Mus musculus Metalloproteinase inhibitor 1 (Timp1)

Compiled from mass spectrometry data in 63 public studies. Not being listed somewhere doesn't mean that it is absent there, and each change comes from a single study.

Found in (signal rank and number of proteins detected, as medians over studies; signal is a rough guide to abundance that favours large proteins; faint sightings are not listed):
  seminal vesicle fluid	#50 of 530 (2 studies, 48 to 52)
  calvarial osteoblasts	#760 of 4800 (1 study)
  small cell lung cancer cells	#860 of 5700 (1 study)
  synovial fluid	#540 of 2000 (1 study)
  ascites	#490 of 1500 (2 studies, 430 to 550)
  pericytes	#1200 of 5000 (1 study)
  tenocytes	#1600 of 6200 (1 study)
  cerebrospinal fluid	#1200 of 1900 (3 studies, 790 to 1300)
  tendon	#1600 of 2300 (1 study)
  C2C12 myotubes	#2600 of 5300 (2 studies, 2000 to 3200)
  embryonic fibroblasts	#3000 of 6700 (11 studies, middle half 1500 to 3700)
  fibroblasts	#3400 of 7900 (1 study)
  skin fibroblasts	#2900 of 5400 (1 study)
  Th17 cells	#3200 of 6000 (1 study)
  NIH-3T3 cells	#3500 of 6800 (3 studies, 3000 to 3500)
  CLU177 cells	#2800 of 4100 (1 study)
  lung fibroblasts	#3800 of 7100 (1 study)
  C2C12 cells	#3600 of 6100 (2 studies, 2700 to 4500)
  primary myoblasts	#3900 of 6000 (1 study)

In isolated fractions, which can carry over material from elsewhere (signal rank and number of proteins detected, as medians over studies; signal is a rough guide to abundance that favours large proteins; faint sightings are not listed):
  dermal fibroblasts, culture medium	#22 of 1100 (2 studies, 6 to 37)
  9091 pancreatic cancer cells, culture medium	#37 of 2700 (1 study)
  embryonic fibroblasts, culture medium	#52 of 2300 (2 studies, 36 to 69)
  pancreatic stellate cells, culture medium	#36 of 260 (1 study)
  astrocytes, culture medium	#200 of 3400 (1 study)
  brain endothelial cells, culture medium	#150 of 2000 (1 study)
  pancreatic cancer cells, culture medium	#230 of 2800 (1 study)
  MC38 cells, culture medium	#190 of 1800 (1 study)
  8661 pancreatic cancer cells, culture medium	#250 of 2600 (1 study)
  primary hepatocytes, culture medium	#260 of 2900 (1 study)
  C2C12 myotubes, culture medium	#220 of 1200 (1 study)
  reprogrammed hepatocytes, culture medium	#280 of 1700 (1 study)
  SCLC cells, extracellular vesicles	#370 of 2300 (1 study)
  brain endothelial cells, extracellular vesicles	#990 of 4900 (1 study)

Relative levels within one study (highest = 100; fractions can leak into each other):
  fractions of 4T1 cells: motile vesicles 100, small extracellular vesicles 43, blebbisomes 23, large extracellular vesicles 7, down to 2800 g pellet 6

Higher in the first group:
  low-quality vs standard-quality feeder layer, medium at 6 h, in conditioned medium of lethally irradiated mouse 3T3-J2 fibroblast feeder cells: 75× (n=3)
  low-quality vs standard-quality feeder layer, medium at 16 h, in conditioned medium of lethally irradiated mouse 3T3-J2 fibroblast feeder cells: 49× (n=3)
  insulin (10 nM, 6 h) vs untreated, in conditioned serum-free medium of differentiated C2C12 myotubes: 3× (n=5)
  sorafenib vs DMSO, in C2C12 mouse myotubes: 4.4× (n=3)
  Acly shRNA knockdown vs control, in mouse C3H10T1/2 cells: 1.7× (n=3)
  CYLD-deficient vs wild-type, day 3 of reprogramming, in mouse embryonic fibroblasts and early iPSC colonies during reprogramming with Yamanaka factors: 1.9× (n=3)
  Dmxl1 and Dmxl2 double knockout vs control sgRNA, in conditioned Opti-MEM medium (secretome) of doxycycline-induced Cas9 mouse embryonic fibroblasts: 2.6× (n=5)
  Elp3 knockout vs control, both DMSO, in mouse EPP2 pancreatic cancer cells with doxycycline-induced Cas9: 1.8× (n=5)
  6-AN/Cys@ZIF-8 (24 h) vs untreated, in mouse Hepa1-6 hepatoma cells: 2.8× (n=4)
  day 21 vs day 7 of osteogenic differentiation, in matrix vesicles isolated from extracellular matrix of MC3T3-E1 mouse osteoblast cultures: 1.5× (n=3)
  cerulein-induced acute pancreatitis vs sham, in pancreas of mice: quantified only in AP (n=6)
  Pkp2 conditional knockout vs control, in right ventricle of mice: 2.1× (n=5)

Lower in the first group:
  trametinib plus nintedanib (3 days) vs untreated, in secreted proteins in concentrated culture supernatant of mouse 9091 pancreatic cancer cells: 41× (n=3)
  trametinib plus nintedanib (7 days) vs untreated, in secreted proteins in concentrated culture supernatant of mouse 9091 pancreatic cancer cells: 42× (n=3)
  1 µM angiotensin II vs control, in small extracellular vesicles from mouse brain endothelial cells: 2.2× (n=3)
  Adam15 knockout vs wild type, in serum-free conditioned medium of mouse CT26 colon carcinoma cells: 1.4× (n=3)
  oxaliplatin (50 uM, 48 h) vs vehicle, in cultured dorsal root ganglion explants of adult wild-type mice: 4.1× (n=4)
  oxaliplatin (25 uM, 48 h) vs vehicle, in cultured dorsal root ganglion explants of adult wild-type mice: 2.2× (n=4)
  day 3 vs day 0 of reprogramming, wild-type, in mouse embryonic fibroblasts and early iPSC colonies during reprogramming with Yamanaka factors: 1.7× (n=3)
  200 nM halofuginone (5 h) vs untreated, in eIF2α S/S cells, in mouse embryonic fibroblasts with wild-type eIF2α (S/S): 2.1× (n=2)
  200 nM halofuginone (5 h) vs untreated, in eIF2α A/A cells, in mouse embryonic fibroblasts with non-phosphorylatable eIF2α (S51A, A/A): 1.8× (n=2)
  Ndufs4 knockout vs non-targeting control, in allograft tumors of mouse melanoma cells grown in C57BL/6 mice: 2.4× (n=4)
  day 3 vs day 1 after plating, Erk1 R84H, in NIH3T3 mouse fibroblast stable clones expressing human Erk1: 2.7× (n=3)
  BB94 vs DMSO, in conditioned medium of cultured pancreatic cancer cells derived from KPCP mouse tumors: 2× (n=3)

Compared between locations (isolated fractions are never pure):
  MoVes vs small EVs, in extracellular vesicles from mouse 4T1 breast cancer cells: 2.5× higher (n=3)
  MoVes vs large EVs, in extracellular vesicles from mouse 4T1 breast cancer cells: 11× higher (n=3)